# Protein content of small extracellular vesicles isolated from alpha-synuclein knockout mouse brain (rows 1–232 of 1163)

Small extracellular vesicles were recovered from brain hemispheres of alpha-synuclein knockout mice, with olfactory bulbs, cerebellum and meninges removed. The tissue was gently digested with papain, filtered, and put through sequential centrifugation and a sucrose density gradient, and the vesicle-enriched fraction was analysed. The knockout background gave vesicles free of endogenous alpha-synuclein, so they could later be loaded with alpha-synuclein fibrils and tracked as they were taken up by cultured microglia.

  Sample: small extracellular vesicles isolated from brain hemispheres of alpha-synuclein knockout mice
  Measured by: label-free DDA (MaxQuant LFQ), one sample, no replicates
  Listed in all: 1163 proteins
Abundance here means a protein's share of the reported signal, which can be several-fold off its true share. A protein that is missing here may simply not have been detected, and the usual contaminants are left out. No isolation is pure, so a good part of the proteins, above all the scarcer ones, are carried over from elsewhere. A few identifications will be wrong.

1. Tuba1a Tubulin alpha-1A chain [P68369] [2%, known location: cytoplasm and cytoskeleton]
2. Syp Synaptophysin [Q62277] [1.9%, known location: cytoplasmic vesicle and secretory vesicle]
3. Atp1b1 Sodium/potassium-transporting ATPase subunit beta-1 [P14094] [1.9%, known location: cell membrane and apical cell membrane]
4. Atp1a3 Sodium/potassium-transporting ATPase subunit alpha-3 [Q6PIC6] [1.8%, known location: cell membrane]
5. Gnao1 Guanine nucleotide-binding protein G(o) subunit alpha [P18872] [1.8%, known location: cell membrane and membrane]
6. Ywhaz 14-3-3 protein zeta/delta [P63101] [1.4%, known location: cytoplasm and melanosome]
7. Thy1 Thy-1 membrane glycoprotein [P01831] [1.3%, known location: cell membrane]
8. Gpd1 Glycerol-3-phosphate dehydrogenase [NAD(+)], cytoplasmic [P13707] [1.3%, known location: cytoplasm]
9. Ckb Creatine kinase B-type [Q04447] [1.2%, known location: cytoplasm and cytosol]
10. Nptn Neuroplastin [P97300] [1.1%, known location: cell membrane and postsynaptic density]
11. Plp1 Myelin proteolipid protein [P60202] [1.1%, known location: cell membrane and myelin membrane]
12. Atp1b2 Sodium/potassium-transporting ATPase subunit beta-2 [P14231] [1.1%, known location: cell membrane]
13. Uba52/Rps27a/Ubb/… Ubiquitin-ribosomal protein eL40 fusion protein [P62984] [1.1%, known location: cytoplasm and nucleus]
14. Atp6v0a1 V-type proton ATPase 116 kDa subunit a 1 [Q9Z1G4] [1.1%, known location: cytoplasmic vesicle and clathrin-coated vesicle membrane]
15. Gnb1 Guanine nucleotide-binding protein G(I)/G(S)/G(T) subunit beta-1 [P62874] [1%]
16. Actg1/Actb Actin, cytoplasmic 2 [P63260] [0.92%, known location: cytoplasm and cytoskeleton]
17. Tubb5 Tubulin beta-5 chain [P99024] [0.9%, known location: cytoplasm and cytoskeleton]
18. Atp6v0c V-type proton ATPase 16 kDa proteolipid subunit c [P63082] [0.86%, known location: cytoplasmic vesicle and clathrin-coated vesicle membrane]
19. Eno1 Alpha-enolase [P17182] [0.85%, known location: cytoplasm and cell membrane]
20. Cnp 2',3'-cyclic-nucleotide 3'-phosphodiesterase [P16330] [0.81%, known location: membrane and melanosome]
21. Tuba4a Tubulin alpha-4A chain [P68368] [0.81%, known location: cytoplasm and cytoskeleton]
22. Tubb2a Tubulin beta-2A chain [Q7TMM9] [0.8%, known location: cytoplasm and cytoskeleton]
23. Dpysl2 Dihydropyrimidinase-related protein 2 [O08553] [0.8%, known location: cytoplasm and cytosol]
24. Rab6b Ras-related protein Rab-6B [P61294] [0.77%, known location: Golgi and endoplasmic reticulum]
25. Pkm Pyruvate kinase PKM [P52480] [0.76%, known location: cytoplasm and nucleus]
26. Stxbp1 Syntaxin-binding protein 1 [O08599] [0.76%, known location: cytoplasm and cytosol]
27. Gapdh Glyceraldehyde-3-phosphate dehydrogenase [P16858] [0.71%, known location: cytoplasm and cytosol]
28. Atp6v0d1 V-type proton ATPase subunit d 1 [P51863] [0.69%, known location: membrane and lysosome]
29. Slc1a3 Excitatory amino acid transporter 1 [P56564] [0.67%, known location: cell membrane]
30. Aldoa Fructose-bisphosphate aldolase A [P05064] [0.67%, known location: cytoplasm and myofibril]
31. Slc1a2 Excitatory amino acid transporter 2 [P43006] [0.66%, known location: cell membrane]
32. Eno2 Gamma-enolase [P17183] [0.66%, known location: cytoplasm and cell membrane]
33. Slc6a11 Sodium- and chloride-dependent GABA transporter 3 [P31650] [0.62%, known location: cell membrane]
34. Tpi1 Triosephosphate isomerase [P17751] [0.6%, known location: cytoplasm]
35. Atp1a1 Sodium/potassium-transporting ATPase subunit alpha-1 [Q8VDN2] [0.6%, known location: cell membrane and basolateral cell membrane]
36. Ppia Peptidyl-prolyl cis-trans isomerase A [P17742] [0.59%, known location: cytoplasm and secreted]
37. Ncam1 Neural cell adhesion molecule 1 [P13595] [0.57%, known location: cell membrane]
38. Mdh1 Malate dehydrogenase, cytoplasmic [P14152] [0.55%, known location: cytoplasm and cytosol]
39. Syt1 Synaptotagmin-1 [P46096] [0.49%, known location: cytoplasmic vesicle and secretory vesicle membrane]
40. Slc3a2 Amino acid transporter heavy chain SLC3A2 [P10852] [0.49%, known location: apical cell membrane and cell membrane]
41. Hsp90aa1 Heat shock protein HSP 90-alpha [P07901] [0.49%, known location: nucleus and cytoplasm]
42. Vsnl1 Visinin-like protein 1 [P62761] [0.46%]
43. Hspa8 Heat shock cognate 71 kDa protein [P63017] [0.45%, known location: cytoplasm and melanosome]
44. Ldhb L-lactate dehydrogenase B chain [P16125] [0.45%, known location: cytoplasm and mitochondrion]
45. Tubb4b Tubulin beta-4B chain [P68372] [0.43%, known location: cytoplasm and cytoskeleton]
46. Pebp1 Phosphatidylethanolamine-binding protein 1 [P70296] [0.42%, known location: cytoplasm]
47. Cfl1 Cofilin-1 [P18760] [0.37%, known location: nucleus and cytoplasm]
48. Got1 Aspartate aminotransferase, cytoplasmic [P05201] [0.36%, known location: cytoplasm]
49. Sod1 Superoxide dismutase [Cu-Zn] [P08228] [0.36%, known location: cytoplasm and nucleus]
50. Stx1b Syntaxin-1B [P61264] [0.35%, known location: membrane]
51. Rac1 Ras-related C3 botulinum toxin substrate 1 [P63001] [0.35%, known location: cell membrane and melanosome]
52. Snap25 Synaptosomal-associated protein 25 [P60879] [0.34%, known location: cytoplasm and perinuclear region]
53. Slc12a5 Solute carrier family 12 member 5 [Q91V14] [0.34%, known location: cell membrane and cell projection]
54. Vdac1 Non-selective voltage-gated ion channel VDAC1 [Q60932] [0.33%, known location: mitochondrion and cell membrane]
55. Nsf Vesicle-fusing ATPase [P46460] [0.33%, known location: cytoplasm]
56. Pdia3 Protein disulfide-isomerase A3 [P27773] [0.32%, known location: endoplasmic reticulum and melanosome]
57. Atp1a2 Sodium/potassium-transporting ATPase subunit alpha-2 [Q6PIE5] [0.32%, known location: membrane and cell membrane]
58. Pgam1 Phosphoglycerate mutase 1 [Q9DBJ1] [0.32%]
59. Ywhag 14-3-3 protein gamma [P61982] [0.32%, known location: cytoplasm and cytosol]
60. Gnai1 Guanine nucleotide-binding protein G(i) subunit alpha-1 [B2RSH2] [0.32%, known location: nucleus and cytoplasm]
61. Vamp2 Vesicle-associated membrane protein 2 [P63044] [0.31%, known location: cytoplasmic vesicle and secretory vesicle]
62. Gpi Glucose-6-phosphate isomerase [P06745] [0.31%, known location: cytoplasm and secreted]
63. Calm3/Calm2/Calm1 Calmodulin-3 [P0DP28] [0.31%, known location: cytoplasm and cytoskeleton]
64. Atp2b2 Plasma membrane calcium-transporting ATPase 2 [Q9R0K7] [0.3%, known location: cell membrane and apical cell membrane]
65. Gstp1/Gstp2 Glutathione S-transferase P 1 [P19157] [0.29%, known location: cytoplasm and mitochondrion]
66. Ckmt1 Creatine kinase U-type, mitochondrial [P30275] [0.29%, known location: mitochondrion]
67. Mdh2 Malate dehydrogenase, mitochondrial [P08249] [0.28%, known location: mitochondrion]
68. Prdx5 Peroxiredoxin-5, mitochondrial [P99029] [0.28%, known location: mitochondrion and cytoplasm]
69. Prkcg Protein kinase C gamma type [P63318] [0.27%, known location: cytoplasm and perinuclear region]
70. Basp1 Brain acid soluble protein 1 [Q91XV3] [0.27%, known location: cell membrane and cell projection]
71. Ywhah 14-3-3 protein eta [P68510] [0.27%, known location: cytoplasm]
72. Slc17a7 Vesicular glutamate transporter 1 [Q3TXX4] [0.27%, known location: cytoplasmic vesicle and secretory vesicle]
73. Calr Calreticulin [P14211] [0.27%, known location: endoplasmic reticulum and cytoplasm]
74. Ldha L-lactate dehydrogenase A chain [P06151] [0.26%, known location: cytoplasm]
75. Slc25a4 ADP/ATP translocase 1 [P48962] [0.26%, known location: mitochondrion and membrane]
76. Mif Macrophage migration inhibitory factor [P34884] [0.26%, known location: secreted and cytoplasm]
77. Hspa5 Endoplasmic reticulum chaperone BiP [P20029] [0.26%, known location: endoplasmic reticulum and melanosome]
78. Gpm6a Neuronal membrane glycoprotein M6-a [P35802] [0.26%, known location: cell membrane and cell projection]
79. Cycs Cytochrome c, somatic [P62897] [0.26%, known location: mitochondrion]
80. Aldoc Fructose-bisphosphate aldolase C [P05063] [0.25%]
81. Gstm1 Glutathione S-transferase Mu 1 [P10649] [0.25%, known location: cytoplasm]
82. Ywhae 14-3-3 protein epsilon [P62259] [0.25%, known location: nucleus and cytoplasm]
83. Mbp Myelin basic protein [P04370] [0.24%, known location: myelin membrane and cytoplasm]
84. Arf3/Arf1/Arf2 ADP-ribosylation factor 3 [P61205] [0.24%, known location: Golgi and cytoplasm]
85. Uchl1 Ubiquitin carboxyl-terminal hydrolase isozyme L1 [Q9R0P9] [0.24%, known location: cytoplasm and endoplasmic reticulum]
86. Slc4a4 Electrogenic sodium bicarbonate cotransporter 1 [O88343] [0.24%, known location: basolateral cell membrane and cell membrane]
87. Hsp90b1 Endoplasmin [P08113] [0.23%, known location: endoplasmic reticulum and sarcoplasmic reticulum lumen]
88. Alb Albumin [P07724] [0.23%, known location: secreted]
89. Slc25a3 Solute carrier family 25 member 3 [Q8VEM8] [0.23%, known location: mitochondrion]
90. Cox4i1 Cytochrome c oxidase subunit 4 isoform 1, mitochondrial [P19783] [0.23%, known location: mitochondrion]
91. Canx Calnexin [P35564] [0.23%, known location: endoplasmic reticulum and mitochondrion]
92. Got2 Aspartate aminotransferase, mitochondrial [P05202] [0.23%, known location: mitochondrion and cell membrane]
93. Calb1 Calbindin [P12658] [0.23%]
94. Ca2 Carbonic anhydrase 2 [P00920] [0.23%, known location: cytoplasm and cell membrane]
95. Nme1 Nucleoside diphosphate kinase A [P15532] [0.23%, known location: cytoplasm and nucleus]
96. Pgk1 Phosphoglycerate kinase 1 [P09411] [0.22%, known location: cytoplasm and cytosol]
97. Dpp6 A-type potassium channel modulatory protein DPP6 [Q9Z218] [0.22%, known location: cell membrane]
98. Scn2b Sodium channel regulatory subunit beta-2 [Q56A07] [0.22%, known location: cell membrane and cell projection]
99. Tubb4a Tubulin beta-4A chain [Q9D6F9] [0.22%, known location: cytoplasm and cytoskeleton]
100. Mtco2 Cytochrome c oxidase subunit 2 [P00405] [0.22%, known location: mitochondrion]
101. Vdac2 Non-selective voltage-gated ion channel VDAC2 [Q60930] [0.22%, known location: mitochondrion and membrane]
102. Ptprz1 Receptor-type tyrosine-protein phosphatase zeta [B9EKR1] [0.22%, known location: cell membrane and secreted]
103. Prkcb Protein kinase C beta type [P68404] [0.22%, known location: cytoplasm and nucleus]
104. Sirpa Tyrosine-protein phosphatase non-receptor type substrate 1 [P97797] [0.22%, known location: membrane]
105. Cntn1 Contactin-1 [P12960] [0.22%, known location: cell membrane]
106. Cadm3 Cell adhesion molecule 3 [Q99N28] [0.21%, known location: cell membrane and cell junction]
107. Ppp3ca Protein phosphatase 3 catalytic subunit alpha [P63328] [0.21%, known location: cytoplasm and cell membrane]
108. Cox5a Cytochrome c oxidase subunit 5A, mitochondrial [P12787] [0.21%, known location: mitochondrion]
109. Sncb Beta-synuclein [Q91ZZ3] [0.21%, known location: cytoplasm]
110. Camk2a Calcium/calmodulin-dependent protein kinase type II subunit alpha [P11798] [0.2%, known location: cytoplasm and synapse]
111. Hpca Neuron-specific calcium-binding protein hippocalcin [P84075] [0.2%, known location: cytoplasm and cytosol]
112. Atp2b1 Plasma membrane calcium-transporting ATPase 1 [G5E829] [0.2%, known location: cell membrane and basolateral cell membrane]
113. Syn1 Synapsin-1 [O88935] [0.19%, known location: synapse and Golgi]
114. Cs Citrate synthase, mitochondrial [Q9CZU6] [0.19%, known location: mitochondrion]
115. Uqcrc2 Cytochrome b-c1 complex subunit 2, mitochondrial [Q9DB77] [0.19%, known location: mitochondrion]
116. Septin7 Septin-7 [O55131] [0.19%, known location: cytoplasm and chromosome]
117. Prdx2 Peroxiredoxin-2 [Q61171] [0.19%, known location: cytoplasm]
118. Tnr Tenascin-R [Q8BYI9] [0.19%, known location: secreted and extracellular space]
119. Ttyh1 Protein tweety homolog 1 [Q9D3A9] [0.18%, known location: cell membrane]
120. Slc32a1 Vesicular inhibitory amino acid transporter [O35633] [0.18%, known location: cytoplasmic vesicle membrane and presynapse]
121. Fkbp1a Peptidyl-prolyl cis-trans isomerase FKBP1A [P26883] [0.18%, known location: cytoplasm and cytosol]
122. Anxa6 Annexin A6 [P14824] [0.18%, known location: cytoplasm and melanosome]
123. Eef1a2 Elongation factor 1-alpha 2 [P62631] [0.17%, known location: endoplasmic reticulum]
124. Cd47 Leukocyte surface antigen CD47 [Q61735] [0.17%, known location: cell membrane]
125. Prdx6 Peroxiredoxin-6 [O08709] [0.17%, known location: cytoplasm and lysosome]
126. Gdi1 Rab GDP dissociation inhibitor alpha [P50396] [0.17%, known location: cytoplasm and Golgi]
127. Gabra1 Gamma-aminobutyric acid receptor subunit alpha-1 [P62812] [0.17%, known location: postsynaptic cell membrane and cell membrane]
128. Tubb3 Tubulin beta-3 chain [Q9ERD7] [0.17%, known location: cytoplasm and cytoskeleton]
129. Hbb-b1/Hbb-b2 Hemoglobin subunit beta-1 [P02088] [0.17%]
130. Gnai2 Guanine nucleotide-binding protein G(i) subunit alpha-2 [P08752] [0.17%, known location: cytoplasm and cytoskeleton]
131. Pfn2 Profilin-2 [Q9JJV2] [0.16%, known location: cytoplasm and cytoskeleton]
132. Gabrb3 Gamma-aminobutyric acid receptor subunit beta-3 [P63080] [0.16%, known location: postsynaptic cell membrane and cell membrane]
133. Syt2 Synaptotagmin-2 [P46097] [0.16%, known location: cytoplasmic vesicle and secretory vesicle]
134. Gna11 Guanine nucleotide-binding protein subunit alpha-11 [P21278] [0.16%, known location: cell membrane and cytoplasm]
135. Cox6c Cytochrome c oxidase subunit 6C [Q9CPQ1] [0.16%, known location: mitochondrion]
136. Napb Beta-soluble NSF attachment protein [P28663] [0.16%, known location: membrane]
137. Bsg Basigin [P18572] [0.15%, known location: cell membrane and photoreceptor inner segment]
138. Prdx1 Peroxiredoxin-1 [P35700] [0.15%, known location: cytoplasm]
139. Hsp90ab1 Heat shock protein HSP 90-beta [P11499] [0.15%, known location: cytoplasm and melanosome]
140. Bcan Brevican core protein [Q61361] [0.15%, known location: secreted and extracellular space]
141. Lgi1 Leucine-rich glioma-inactivated protein 1 [Q9JIA1] [0.15%, known location: secreted and synapse]
142. Cltc Clathrin heavy chain 1 [Q68FD5] [0.15%, known location: cytoplasmic vesicle membrane and membrane]
143. Atp5mf ATP synthase F(0) complex subunit f, mitochondrial [P56135] [0.15%, known location: mitochondrion]
144. Slc4a10 Sodium-driven chloride bicarbonate exchanger [Q5DTL9] [0.15%, known location: basolateral cell membrane and apical cell membrane]
145. Dnajc5 DnaJ homolog subfamily C member 5 [P60904] [0.14%, known location: cytoplasm and cytosol]
146. Ncald Neurocalcin-delta [Q91X97] [0.14%]
147. Ap2s1 AP-2 complex subunit sigma [P62743] [0.14%, known location: cell membrane and membrane]
148. Cyc1 Cytochrome c1, heme protein, mitochondrial [Q9D0M3] [0.14%, known location: mitochondrion]
149. Scn1b Sodium channel regulatory subunit beta-1 [P97952] [0.14%, known location: cell membrane and perikaryon]
150. Atp6v1a V-type proton ATPase catalytic subunit A [P50516] [0.14%, known location: cytoplasm and cytosol]
151. Pacsin1 Protein kinase C and casein kinase substrate in neurons protein 1 [Q61644] [0.14%, known location: cytoplasm and cell projection]
152. Ndufa4 Cytochrome c oxidase subunit NDUFA4 [Q62425] [0.14%, known location: mitochondrion]
153. Dnm1 Dynamin-1 [P39053] [0.14%, known location: cell membrane and membrane]
154. Septin5 Septin-5 [Q9Z2Q6] [0.13%, known location: cytoplasm and cytoskeleton]
155. Slc6a1 Sodium- and chloride-dependent GABA transporter 1 [P31648] [0.13%, known location: cell membrane and presynapse]
156. Rap1b/Rap1a Ras-related protein Rap-1b [Q99JI6] [0.13%, known location: cell membrane and cytoplasm]
157. Aco2 Aconitate hydratase, mitochondrial [Q99KI0] [0.13%, known location: mitochondrion]
158. Stx1a Syntaxin-1A [O35526] [0.13%, known location: cytoplasmic vesicle and secretory vesicle]
159. Atp5pb ATP synthase peripheral stalk subunit b, mitochondrial [Q9CQQ7] [0.13%, known location: mitochondrion]
160. Map1b Microtubule-associated protein 1B [P14873] [0.13%, known location: cytoplasm and cytoskeleton]
161. Cadm2 Cell adhesion molecule 2 [Q8BLQ9] [0.13%, known location: cell membrane and synapse]
162. Tmed10 Transmembrane emp24 domain-containing protein 10 [Q9D1D4] [0.13%, known location: endoplasmic reticulum and Golgi]
163. Atp6ap1 V-type proton ATPase subunit S1 [Q9R1Q9] [0.13%, known location: endoplasmic reticulum and cytoplasmic vesicle]
164. Ahcyl1 S-adenosylhomocysteine hydrolase-like protein 1 [Q80SW1] [0.12%, known location: endoplasmic reticulum and cytoplasm]
165. Rab1a Ras-related protein Rab-1A [P62821] [0.12%, known location: Golgi and endoplasmic reticulum]
166. Anxa5 Annexin A5 [P48036] [0.12%]
167. Glud1 Glutamate dehydrogenase 1, mitochondrial [P26443] [0.12%, known location: mitochondrion and endoplasmic reticulum]
168. Tppp Tubulin polymerization-promoting protein [Q7TQD2] [0.12%, known location: Golgi and cytoplasm]
169. Sirt2 NAD-dependent protein deacetylase sirtuin-2 [Q8VDQ8] [0.12%, known location: nucleus and cytoplasm]
170. Crmp1 Dihydropyrimidinase-related protein 1 [P97427] [0.11%, known location: cytoplasm and cytoskeleton]
171. Mag Myelin-associated glycoprotein [P20917] [0.11%, known location: cell membrane and membrane raft]
172. Aldh7a1 Alpha-aminoadipic semialdehyde dehydrogenase [Q9DBF1] [0.11%, known location: cytoplasm and cytosol]
173. Ube2n Ubiquitin-conjugating enzyme E2 N [P61089] [0.11%, known location: nucleus and cytoplasm]
174. Atp6v1b2 V-type proton ATPase subunit B, brain isoform [P62814] [0.11%, known location: apical cell membrane and melanosome]
175. Fth1 Ferritin heavy chain [P09528] [0.11%, known location: cytoplasm and cytoplasmic vesicle]
176. Gnaq Guanine nucleotide-binding protein G(q) subunit alpha [P21279] [0.11%, known location: cell membrane and Golgi]
177. Pitpna Phosphatidylinositol transfer protein alpha isoform [P53810] [0.11%, known location: cytoplasm and nucleus]
178. Glul Glutamine synthetase [P15105] [0.11%, known location: cytoplasm and cytosol]
179. Nfasc Neurofascin [Q810U3] [0.11%, known location: cell membrane]
180. Dpp10 Inactive dipeptidyl peptidase 10 [Q6NXK7] [0.11%, known location: cell membrane]
181. Gria2 Glutamate receptor 2 [P23819] [0.11%, known location: cell membrane and postsynaptic cell membrane]
182. Ntm Neurotrimin [Q99PJ0] [0.11%, known location: cell membrane]
183. Rap2a/Rap2c Ras-related protein Rap-2a [Q80ZJ1] [0.11%, known location: midbody and cell projection]
184. Atp2a2 Sarcoplasmic/endoplasmic reticulum calcium ATPase 2 [O55143] [0.11%, known location: endoplasmic reticulum and sarcoplasmic reticulum membrane]
185. Qdpr Dihydropteridine reductase [Q8BVI4] [0.11%]
186. Rab3a Ras-related protein Rab-3A [P63011] [0.1%, known location: cytoplasm and cytosol]
187. Atp6v1e1 V-type proton ATPase subunit E 1 [P50518] [0.1%, known location: apical cell membrane and cytoplasmic vesicle]
188. Ppib Peptidyl-prolyl cis-trans isomerase B [P24369] [0.1%, known location: endoplasmic reticulum and melanosome]
189. Uqcrb Cytochrome b-c1 complex subunit 7 [Q9D855] [0.1%, known location: mitochondrion]
190. Camk2g Calcium/calmodulin-dependent protein kinase type II subunit gamma [Q923T9] [0.1%, known location: sarcoplasmic reticulum membrane]
191. Sv2b Synaptic vesicle glycoprotein 2B [Q8BG39] [0.1%, known location: cytoplasmic vesicle and secretory vesicle]
192. Cd200 OX-2 membrane glycoprotein [O54901] [0.1%, known location: cell membrane]
193. Cntnap1 Contactin-associated protein 1 [O54991] [0.1%, known location: membrane and cell junction]
194. Uqcrq Cytochrome b-c1 complex subunit 8 [Q9CQ69] [0.1%, known location: mitochondrion]
195. Atp6v1c1 V-type proton ATPase subunit C 1 [Q9Z1G3] [0.099%, known location: cytoplasmic vesicle and secretory vesicle]
196. Rab2a/Rab2b Ras-related protein Rab-2A [P53994] [0.099%, known location: endoplasmic reticulum and melanosome]
197. Uba1 Ubiquitin-like modifier-activating enzyme 1 [Q02053] [0.099%, known location: cytoplasm and mitochondrion]
198. Prxl2a Peroxiredoxin-like 2A [Q9CYH2] [0.098%, known location: cytoplasm and secreted]
199. Syngr3 Synaptogyrin-3 [Q8R191] [0.097%, known location: cytoplasmic vesicle and secretory vesicle]
200. Apoe Apolipoprotein E [P08226] [0.097%, known location: secreted and extracellular space]
201. Ppp2r1a Serine/threonine-protein phosphatase 2A 65 kDa regulatory subunit A alpha isoform [Q76MZ3] [0.097%, known location: cytoplasm and nucleus]
202. Syn2 Synapsin-2 [Q64332] [0.097%, known location: synapse]
203. Gpm6b Neuronal membrane glycoprotein M6-b [P35803] [0.096%, known location: membrane and cell membrane]
204. Nceh1 Neutral cholesterol ester hydrolase 1 [Q8BLF1] [0.094%, known location: cell membrane and microsome]
205. Slc2a3 Solute carrier family 2, facilitated glucose transporter member 3 [P32037] [0.094%, known location: cell membrane and perikaryon]
206. Alcam CD166 antigen [Q61490] [0.094%, known location: cell membrane and cell projection]
207. Adam23 Disintegrin and metalloproteinase domain-containing protein 23 [Q9R1V7] [0.093%, known location: cell membrane and secreted]
208. Cst3 Cystatin-C [P21460] [0.093%, known location: secreted]
209. Camkv CaM kinase-like vesicle-associated protein [Q3UHL1] [0.093%, known location: cell membrane and cytoplasmic vesicle membrane]
210. Omg Oligodendrocyte-myelin glycoprotein [Q63912] [0.092%, known location: cell membrane]
211. Ndrg2 Protein NDRG2 [Q9QYG0] [0.092%, known location: cytoplasm and perinuclear region]
212. Uqcrc1 Cytochrome b-c1 complex subunit 1, mitochondrial [Q9CZ13] [0.091%, known location: mitochondrion]
213. Gda Guanine deaminase [Q9R111] [0.091%]
214. Vdac3 Non-selective voltage-gated ion channel VDAC3 [Q60931] [0.09%, known location: mitochondrion and membrane]
215. Uqcr10 Cytochrome b-c1 complex subunit 9 [Q8R1I1] [0.089%, known location: mitochondrion]
216. Septin3 Neuronal-specific septin-3 [Q9Z1S5] [0.088%, known location: cytoplasm and cytoskeleton]
217. Acot7 Cytosolic acyl coenzyme A thioester hydrolase [Q91V12] [0.087%, known location: cytoplasm and cytosol]
218. Ctnnb1 Catenin beta-1 [Q02248] [0.087%, known location: cytoplasm and nucleus]
219. Napg Gamma-soluble NSF attachment protein [Q9CWZ7] [0.087%, known location: membrane and Golgi]
220. Snap91 Clathrin coat assembly protein AP180 [Q61548] [0.087%, known location: cell membrane and membrane]
221. Atp5me ATP synthase F(0) complex subunit e, mitochondrial [Q06185] [0.086%, known location: mitochondrion]
222. Rab11b/Rab11a Ras-related protein Rab-11B [P46638] [0.086%, known location: recycling endosome membrane and cytoplasmic vesicle]
223. Gdi2 Rab GDP dissociation inhibitor beta [Q61598] [0.085%, known location: cytoplasm and membrane]
224. Rab10 Ras-related protein Rab-10 [P61027] [0.084%, known location: cytoplasmic vesicle membrane and Golgi]
225. Pygb Glycogen phosphorylase, brain form [Q8CI94] [0.084%]
226. Cpne6 Copine-6 [Q9Z140] [0.083%, known location: cytoplasm and cell membrane]
227. Pdxk Pyridoxal kinase [Q8K183] [0.083%, known location: cytoplasm and cytosol]
228. Otub1 Ubiquitin thioesterase OTUB1 [Q7TQI3] [0.083%, known location: cytoplasm]
229. Entpd2 Ectonucleoside triphosphate diphosphohydrolase 2 [O55026] [0.083%, known location: cell membrane]
230. Ncam2 Neural cell adhesion molecule 2 [O35136] [0.082%, known location: cell membrane]
231. Atp8a1 Phospholipid-transporting ATPase IA [P70704] [0.082%, known location: cytoplasmic vesicle and secretory vesicle]
232. Adam22 Disintegrin and metalloproteinase domain-containing protein 22 [Q9R1V6] [0.082%, known location: cell membrane and cell projection]

Neuronal and synaptic proteins rank near the top, among them synaptophysin, the neuronal Na+/K+-ATPase alpha-3 subunit, Go alpha, Thy-1, syntaxin-binding protein 1 and several V-ATPase subunits, alongside glycolytic enzymes and tubulins. Glial proteins are also prominent, including the myelin proteins PLP1 and CNP and the astrocytic glutamate and GABA transporters SLC1A2, SLC1A3 and SLC6A11, so the vesicles come from several brain cell types. Because the vesicles were released by enzymatic digestion of whole tissue, the preparation may also carry membrane fragments such as synaptosome debris. Values are each protein's share of the total signal, not absolute amounts, and the replicates are technical repeats of a single vesicle preparation.